== Zea mays Actin-7 (LOC100283878) ==

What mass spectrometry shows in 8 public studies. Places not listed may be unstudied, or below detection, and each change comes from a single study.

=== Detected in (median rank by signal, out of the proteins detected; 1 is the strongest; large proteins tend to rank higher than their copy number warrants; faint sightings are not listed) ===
  callus: #160 of 1400 (1 study)
  embryo: #180 of 1700 (1 study)
  root: #520 of 2200 (3 studies, 370 to 1100)
  leaf: #460 of 1500 (3 studies, 93 to 690)

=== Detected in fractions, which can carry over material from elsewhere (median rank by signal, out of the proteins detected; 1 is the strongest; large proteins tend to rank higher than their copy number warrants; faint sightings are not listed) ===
  root, soluble fraction: #20 of 1100 (1 study)
  leaf, depleted of abundant proteins: #230 of 2100 (1 study)

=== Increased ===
  callus induced from mature embryo (one month) vs mature embryo [callus induced in culture from mature zygotic embryos of maize Tuxpeño VS-535 vs mature zygotic embryos of maize Tuxpeño VS-535]: 2.4× (n=3)

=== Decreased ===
  mature embryo vs immature embryo [mature zygotic embryos of maize Tuxpeño VS-535 vs immature zygotic embryos of maize Tuxpeño VS-535]: 1.6× (n=3)
  PEG osmotic stress vs control in tolerant line [leaves of popcorn maize seedlings of the osmotic-tolerant inbred line 1824-2]: 1.6× (n=3)